Trypanosoma cruzi Tc00.1047053507927.20 (Mitochondrial oligo_U binding protein TBRGG1, putative) [Q4D590]

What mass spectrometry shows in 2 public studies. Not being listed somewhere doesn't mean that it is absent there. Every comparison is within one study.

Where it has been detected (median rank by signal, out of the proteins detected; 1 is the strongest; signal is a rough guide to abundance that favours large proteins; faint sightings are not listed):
- epimastigotes	rank 740 of 7500 (1 study)
- cultured cells	rank 580 of 1900 (1 study)
- amastigotes	rank 950 of 4700 (1 study)
- trypomastigotes	rank 1100 of 3400 (1 study)
- cultured cells	rank 1000 of 1900 (1 study)